**Rattus norvegicus Ptar1 – Protein prenyltransferase alpha subunit repeat containing 1 [D3ZWG9]**

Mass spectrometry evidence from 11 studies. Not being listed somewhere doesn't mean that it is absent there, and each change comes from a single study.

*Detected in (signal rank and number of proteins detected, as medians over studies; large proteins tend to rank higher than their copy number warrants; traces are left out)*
* INS-1E cells; no. 1200 of 10000 (1 study)
* primitive heart tube; no. 2700 of 7100 (1 study)
* spinal cord; no. 3100 of 6900 (2 studies, 1800 to 4500)
* heart primordium; no. 3500 of 7200 (1 study)
* cerebellar white matter; no. 3200 of 4900 (1 study)
* right atrium; no. 3500 of 5700 (1 study)
* cardiomyocytes; no. 3400 of 5500 (1 study)
* hippocampus; no. 4500 of 8500 (2 studies, 3600 to 5400)
* left atrium; no. 3700 of 5600 (1 study)
* NR8383 cells; no. 3900 of 6000 (1 study)
* heart; no. 4400 of 6700 (1 study)

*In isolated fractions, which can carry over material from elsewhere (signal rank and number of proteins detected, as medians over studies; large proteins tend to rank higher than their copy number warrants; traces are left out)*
* INS-1E cells, cytoplasm; no. 540 of 6800 (1 study)

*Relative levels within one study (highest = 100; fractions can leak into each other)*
* fractions of INS-1E cells: cytoplasm 100, whole 34, nucleus 2, membranes 2

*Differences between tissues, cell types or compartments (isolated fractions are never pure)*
* Rattus norvegicus INS-1E cells; cytoplasm vs total lysate: 2.3-fold higher (n=3)
* Rattus norvegicus INS-1E cells; membrane fraction vs total lysate: 25-fold lower (n=3)
* Rattus norvegicus INS-1E cells; nucleus vs total lysate: 17-fold lower (n=3)